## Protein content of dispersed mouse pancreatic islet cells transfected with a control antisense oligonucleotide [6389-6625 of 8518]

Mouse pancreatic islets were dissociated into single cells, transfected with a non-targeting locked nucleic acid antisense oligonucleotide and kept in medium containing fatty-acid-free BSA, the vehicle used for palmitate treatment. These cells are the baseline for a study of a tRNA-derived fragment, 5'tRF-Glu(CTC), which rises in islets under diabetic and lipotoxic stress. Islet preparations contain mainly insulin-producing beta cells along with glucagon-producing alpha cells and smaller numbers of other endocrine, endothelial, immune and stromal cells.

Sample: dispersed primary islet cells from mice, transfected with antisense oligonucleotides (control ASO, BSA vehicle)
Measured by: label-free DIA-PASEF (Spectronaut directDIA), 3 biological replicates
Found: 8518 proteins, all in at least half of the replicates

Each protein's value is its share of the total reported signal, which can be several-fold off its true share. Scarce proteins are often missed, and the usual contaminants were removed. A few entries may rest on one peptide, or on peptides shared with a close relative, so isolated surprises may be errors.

| Symbol | Protein | Share (ppm) |
| --- | --- | --- |
| Amz2 | Archaemetzincin-2 | 11 |
| Taf7 | Transcription initiation factor TFIID subunit 7 | 11 |
| Q8C5K5 | Uncharacterized protein CXorf38 homolog | 11 |
| Tctn1 | Tectonic-1 | 11 |
| Prr3 | Proline-rich protein 3 | 11 |
| Myt1 | Myelin transcription factor 1 | 11 |
| Slc9a1 | Sodium/hydrogen exchanger 1 | 11 |
| Zbtb7b | Zinc finger and BTB domain-containing protein 7B | 11 |
| Kdm5b | Lysine-specific demethylase 5B | 11 |
| Mtpn | Myotrophin | 11 |
| Atp5pf | ATP synthase peripheral stalk subunit F6, mitochondrial | 11 |
| Tcaf2 | TRPM8 channel-associated factor 2 | 11 |
| Wdr83 | WD repeat domain-containing protein 83 | 11 |
| Dvl2 | Segment polarity protein dishevelled homolog DVL-2 | 11 |
| Ctdsp1 | Carboxy-terminal domain RNA polymerase II polypeptide A small phosphatase 1 | 11 |
| Mocs2 | Molybdopterin synthase sulfur carrier subunit | 11 |
| Ptcd1 | Pentatricopeptide repeat-containing protein 1, mitochondrial | 11 |
| Pum3 | Pumilio homolog 3 | 11 |
| Lpcat4 | Lysophospholipid acyltransferase LPCAT4 | 11 |
| Rtf2 | Replication termination factor 2 | 10 |
| Ptcd2 | Pentatricopeptide repeat-containing protein 2, mitochondrial | 10 |
| Arnt | Aryl hydrocarbon receptor nuclear translocator | 10 |
| Rhbdd3 | Rhomboid domain-containing protein 3 | 10 |
| Zhx2 | Zinc fingers and homeoboxes protein 2 | 10 |
| Casp2 | Caspase-2 | 10 |
| Zhx3 | Zinc fingers and homeoboxes protein 3 | 10 |
| Snx10 | Sorting nexin-10 | 10 |
| Spsb2 | SPRY domain-containing SOCS box protein 2 | 10 |
| Pign | GPI ethanolamine phosphate transferase 1 | 10 |
| Aplp2 | Amyloid beta precursor-like protein 2 | 10 |
| Klhl25 | Kelch-like protein 25 | 10 |
| Galnt11 | Polypeptide N-acetylgalactosaminyltransferase 11 | 10 |
| Slc9a6 | Sodium/hydrogen exchanger 6 | 10 |
| Imp4 | U3 small nucleolar ribonucleoprotein protein IMP4 | 10 |
| Renbp | N-acylglucosamine 2-epimerase | 10 |
| Cavin2 | Caveolae-associated protein 2 | 10 |
| B3glct | Beta-1,3-glucosyltransferase | 10 |
| Sdsl | Serine dehydratase-like | 10 |
| Dhx37 | DEAH (Asp-Glu-Ala-His) box polypeptide 37 | 10 |
| Saysd1 | SAYSvFN domain-containing protein 1 | 10 |
| Mgst1 | Microsomal glutathione S-transferase 1 | 10 |
| Erh | Enhancer of rudimentary homolog | 10 |
| Pter | N-acetyltaurine hydrolase | 10 |
| Ppp3r1 | Calcineurin subunit B type 1 | 10 |
| Slc4a1 | Band 3 anion transport protein | 10 |
| Dnajc24 | DnaJ homolog subfamily C member 24 | 10 |
| Brd2 | Bromodomain-containing protein 2 | 10 |
| Ubqln1 | Ubiquilin-1 | 10 |
| Tmem184a | Transmembrane protein 184A | 10 |
| Ep300 | Histone acetyltransferase p300 | 10 |
| Sytl2 | Synaptotagmin-like 2 | 10 |
| Agfg2 | Arf-GAP domain and FG repeat-containing protein 2 | 10 |
| Lyz2 | Lysozyme C-2 | 10 |
| Nebl | LIM zinc-binding domain-containing Nebulette | 10 |
| Tmem164 | Transmembrane protein 164 | 10 |
| Dusp14 | Dual specificity protein phosphatase 14 | 10 |
| Fhip2b | FHF complex subunit HOOK-interacting protein 2B | 10 |
| Kbtbd2 | Kelch repeat and BTB domain-containing protein 2 | 10 |
| Kdm5a | Lysine-specific demethylase 5A | 10 |
| Wdcp | WD repeat and coiled-coil-containing protein | 10 |
| Esam | Endothelial cell-selective adhesion molecule | 10 |
| Lyn | Tyrosine-protein kinase Lyn | 10 |
| Gbp7 | Guanylate-binding protein 7 | 10 |
| Ift57 | Intraflagellar transport protein 57 homolog | 10 |
| 3110009E18Rik | UPF0538 protein C2orf76 homolog | 10 |
| Marf1 | Meiosis regulator and mRNA stability factor 1 | 10 |
| Rnf115 | E3 ubiquitin-protein ligase RNF115 | 10 |
| Dgkh | Diacylglycerol kinase eta | 10 |
| Fabp7 | Fatty acid-binding protein, brain | 10 |
| Steap4 | Metalloreductase STEAP4 | 10 |
| Maneal | Glycoprotein endo-alpha-1,2-mannosidase-like protein | 10 |
| Angpt2 | Angiopoietin-2 | 10 |
| Mrpl33 | Large ribosomal subunit protein bL33m | 10 |
| Scaf1 | Splicing factor, arginine/serine-rich 19 | 10 |
| Plekhh3 | Pleckstrin homology domain-containing family H member 3 | 10 |
| Gucy1b1 | Guanylate cyclase soluble subunit beta-1 | 10 |
| Mapkap1 | Target of rapamycin complex 2 subunit MAPKAP1 | 10 |
| Swap70 | Switch-associated protein 70 | 10 |
| Rnf139 | E3 ubiquitin-protein ligase RNF139 | 10 |
| Pde4d | Phosphodiesterase | 10 |
| Fsaf1 | 40S small subunit processome assembly factor 1 | 10 |
| Suz12 | Polycomb protein Suz12 | 10 |
| Hus1 | Checkpoint protein HUS1 | 10 |
| Bud23 | 18S rRNA (guanine-N(7))-methyltransferase | 10 |
| Tmem222 | Transmembrane protein 222 | 10 |
| Flnc | Filamin-C | 10 |
| Dffa | DNA fragmentation factor subunit alpha | 10 |
| Q0VG49 | Uncharacterized protein C15orf61 homolog | 10 |
| Gng4 | Guanine nucleotide-binding protein G(I)/G(S)/G(O) subunit gamma-4 | 10 |
| Gtf2h4 | General transcription factor IIH subunit 4 | 10 |
| Rsrc2 | Arginine/serine-rich coiled-coil protein 2 | 10 |
| Snx19 | Sorting nexin-19 | 10 |
| Zcchc8 | Zinc finger CCHC domain-containing protein 8 | 10 |
| Pank3 | Pantothenate kinase 3 | 10 |
| Ebna1bp2 | Probable rRNA-processing protein EBP2 | 10 |
| Fbxl17 | F-box/LRR-repeat protein 17 | 10 |
| Selenop | Selenoprotein P | 10 |
| Dpy19l3 | Protein C-mannosyl-transferase DPY19L3 | 10 |
| Rragb | Ras-related GTP-binding protein B | 10 |
| Flcn | Folliculin | 10 |
| Mettl5 | rRNA N(6)-adenosine-methyltransferase METTL5 | 10 |
| Mcee | Methylmalonyl-CoA epimerase, mitochondrial | 10 |
| Prelid1 | PRELI domain-containing protein 1, mitochondrial | 10 |
| Mcm3 | DNA replication licensing factor MCM3 | 10 |
| Lyve1 | Lymphatic vessel endothelial hyaluronic acid receptor 1 | 10 |
| Macrod2 | ADP-ribose glycohydrolase MACROD2 | 10 |
| Cbx8 | Chromobox protein homolog 8 | 10 |
| Ankrd27 | Ankyrin repeat domain-containing protein 27 | 10 |
| Tctn2 | Tectonic-2 | 10 |
| Cmss1 | Protein CMSS1 | 10 |
| Lacc1 | Purine nucleoside phosphorylase LACC1 | 10 |
| C2cd2 | C2 domain-containing protein 2 | 10 |
| Tmem143 | Transmembrane protein 143 | 10 |
| Brd7 | Bromodomain-containing protein 7 | 10 |
| Ccnyl1 | Cyclin-Y-like protein 1 | 10 |
| Clcn7 | H(+)/Cl(-) exchange transporter 7 | 10 |
| Rrn3 | RNA polymerase I-specific transcription initiation factor RRN3 | 10 |
| Atp13a3 | Polyamine-transporting ATPase 13A3 | 10 |
| Ing4 | Inhibitor of growth protein 4 | 10 |
| Oaf | Out at first protein homolog | 10 |
| Prxl2c | Peroxiredoxin-like 2C | 10 |
| Mcrip1 | Mapk-regulated corepressor-interacting protein 1 | 10 |
| Rbm7 | RNA-binding protein 7 | 10 |
| Ddx10 | Probable ATP-dependent RNA helicase DDX10 | 10 |
| Bicd1 | Protein bicaudal D homolog 1 | 10 |
| Baz2a | Bromodomain adjacent to zinc finger domain, 2A | 10 |
| Blzf1 | Golgin-45 | 10 |
| Nfia | Nuclear factor 1 A-type | 10 |
| Smg8 | Nonsense-mediated mRNA decay factor SMG8 | 9.9 |
| Uvssa | UV-stimulated scaffold protein A | 9.9 |
| Cluap1 | Clusterin-associated protein 1 | 9.9 |
| Cfap97 | Cilia- and flagella-associated protein 97 | 9.9 |
| Rrs1 | Ribosome biogenesis regulatory protein homolog | 9.9 |
| Arx | Homeobox protein ARX | 9.9 |
| Casz1 | Zinc finger protein castor homolog 1 | 9.9 |
| Chchd4 | Mitochondrial intermembrane space import and assembly protein 40 | 9.9 |
| Dusp23 | Dual specificity protein phosphatase 23 | 9.9 |
| Fkbpl | FK506-binding protein-like | 9.9 |
| Xaf1 | XIAP-associated factor 1 | 9.9 |
| Slc22a23 | Solute carrier family 22 member 23 | 9.9 |
| Cdk8 | Cyclin-dependent kinase 8 | 9.9 |
| Slc7a3 | Cationic amino acid transporter 3 | 9.9 |
| Fbxl2 | F-box/LRR-repeat protein 2 | 9.9 |
| Noc3l | Nucleolar complex protein 3 homolog | 9.9 |
| Raf1 | RAF proto-oncogene serine/threonine-protein kinase | 9.9 |
| Cwc22 | Pre-mRNA-splicing factor CWC22 homolog | 9.9 |
| Ap5b1 | AP-5 complex subunit beta-1 | 9.9 |
| Ptpn4 | Tyrosine-protein phosphatase non-receptor type 4 | 9.9 |
| Acer3 | Alkaline ceramidase 3 | 9.9 |
| Sharpin | Sharpin | 9.9 |
| Ppil3 | Peptidyl-prolyl cis-trans isomerase-like 3 | 9.9 |
| Rfx1 | MHC class II regulatory factor RFX1 | 9.9 |
| Tmcc1 | Transmembrane and coiled-coil domains protein 1 | 9.9 |
| Dhx34 | DExH-box helicase 34 | 9.9 |
| Fads1 | Acyl-CoA (8-3)-desaturase | 9.9 |
| Xylt1 | Xylosyltransferase 1 | 9.8 |
| Wdsub1 | WD repeat, SAM and U-box domain-containing protein 1 | 9.8 |
| Abca8b | ABC-type organic anion transporter ABCA8B | 9.8 |
| Prmt7 | Protein arginine N-methyltransferase 7 | 9.8 |
| Uros | Uroporphyrinogen-III synthase | 9.8 |
| Ugt1a1 | UDP-glucuronosyltransferase 1A1 | 9.8 |
| Lrrc41 | Leucine-rich repeat-containing protein 41 | 9.8 |
| Rabgap1l | Rab GTPase-activating protein 1-like | 9.8 |
| Il1rap | Interleukin-1 receptor accessory protein | 9.8 |
| Fam118b | Protein FAM118B | 9.8 |
| Slc7a6os | Probable RNA polymerase II nuclear localization protein SLC7A6OS | 9.8 |
| Micall1 | MICAL-like protein 1 | 9.8 |
| Trappc14 | Trafficking protein particle complex subunit 14 | 9.8 |
| Dpcd | Protein DPCD | 9.8 |
| Spats2 | Spermatogenesis-associated serine-rich protein 2 | 9.8 |
| Cox7a2l | Cytochrome c oxidase subunit 7A2-like, mitochondrial | 9.8 |
| Il1rn | Interleukin-1 receptor antagonist protein | 9.8 |
| Insr | Insulin receptor | 9.8 |
| Hmcn1 | Hemicentin-1 | 9.8 |
| Dalrd3 | DALR anticodon-binding domain-containing protein 3 | 9.8 |
| Arrb1 | Beta-arrestin-1 | 9.8 |
| Atpsckmt | ATP synthase subunit C lysine N-methyltransferase | 9.8 |
| Cystm1 | Cysteine-rich and transmembrane domain-containing protein 1 | 9.8 |
| Hmgcs2 | Hydroxymethylglutaryl-CoA synthase, mitochondrial | 9.8 |
| S100a10 | Protein S100-A10 | 9.8 |
| Poll | DNA polymerase lambda | 9.8 |
| Fabp4 | Fatty acid-binding protein, adipocyte | 9.8 |
| Tulp4 | Tubby-related protein 4 | 9.8 |
| Mid1ip1 | Mid1-interacting protein 1 | 9.8 |
| Neurl4 | Neuralized-like protein 4 | 9.7 |
| Gab2 | GRB2-associated-binding protein 2 | 9.7 |
| Thg1l | Probable tRNA(His) guanylyltransferase | 9.7 |
| Fam241b | Protein FAM241B | 9.7 |
| Tmem223 | Transmembrane protein 223 | 9.7 |
| Rrp15 | RRP15-like protein | 9.7 |
| Pomk | Protein O-mannose kinase | 9.7 |
| Cdkal1 | Threonylcarbamoyladenosine tRNA methylthiotransferase | 9.7 |
| Bod1l | Biorientation of chromosomes in cell division protein 1-like 1 | 9.7 |
| Lig4 | DNA ligase 4 | 9.7 |
| Tmem131l | Transmembrane protein 131-like | 9.7 |
| Eef2kmt | Protein-lysine N-methyltransferase EEF2KMT | 9.7 |
| Nsmce3 | Non-structural maintenance of chromosomes element 3 homolog | 9.7 |
| Aagab | Alpha- and gamma-adaptin-binding protein p34 | 9.7 |
| Abhd17a | Alpha/beta hydrolase domain-containing protein 17A | 9.7 |
| Ccdc117 | Coiled-coil domain-containing protein 117 | 9.7 |
| Wdr55 | WD repeat-containing protein 55 | 9.7 |
| Mapk8 | Stress-activated protein kinase JNK | 9.7 |
| Snrk | SNF-related serine/threonine-protein kinase | 9.7 |
| Ccdc137 | Coiled-coil domain-containing protein 137 | 9.7 |
| Cep43 | Centrosomal protein 43 | 9.7 |
| Dennd5b | DENN domain-containing protein 5B | 9.7 |
| Caskin2 | Caskin-2 | 9.7 |
| Tbc1d8 | TBC1 domain family member 8 | 9.7 |
| Ezh2 | Histone-lysine N-methyltransferase EZH2 | 9.7 |
| Hemk1 | MTRF1L release factor glutamine methyltransferase | 9.7 |
| Prmt3 | Protein arginine N-methyltransferase 3 | 9.7 |
| Jmy | Junction-mediating and regulatory protein | 9.6 |
| Foxa1 | Hepatocyte nuclear factor 3-alpha | 9.6 |
| Gpt2 | Alanine aminotransferase 2 | 9.6 |
| Evi5 | Ecotropic viral integration site 5 protein | 9.6 |
| Wdr89 | WD repeat-containing protein 89 | 9.6 |
| Bbs4 | BBSome complex member BBS4 | 9.6 |
| Mapk8ip2 | C-Jun-amino-terminal kinase-interacting protein 2 | 9.6 |
| Ttc27 | Tetratricopeptide repeat protein 27 | 9.6 |
| Itpk1 | Inositol-tetrakisphosphate 1-kinase | 9.6 |
| Hdac8 | Histone deacetylase 8 | 9.6 |
| Phlda3 | Pleckstrin homology-like domain family A member 3 | 9.6 |
| Rassf6 | Ras association domain-containing protein 6 | 9.6 |
| Q9CQ90 | Uncharacterized protein C9orf85 homolog | 9.6 |
| Camkk2 | Calcium/calmodulin-dependent protein kinase kinase 2 | 9.6 |
| Fbxw5 | F-box/WD repeat-containing protein 5 | 9.6 |
| 2310061I04Rik | RIKEN cDNA 2310061I04 gene | 9.6 |
| Herc6 | E3 ISG15--protein ligase Herc6 | 9.6 |
| Atp6v1f | V-type proton ATPase subunit F | 9.6 |
| Supt20 | SPT20 SAGA complex component | 9.6 |
| Mrps16 | Small ribosomal subunit protein bS16m | 9.6 |
| Zfhx3 | Zinc finger homeobox protein 3 | 9.6 |
| Pgbd5 | PiggyBac transposable element-derived protein 5 | 9.6 |
| Cnnm3 | Metal transporter CNNM3 | 9.5 |
| Odf2l | Outer dense fiber of sperm tails 2-like | 9.5 |
| Klhl26 | Kelch-like protein 26 | 9.5 |
| Gprc5c | G-protein coupled receptor family C group 5 member C | 9.5 |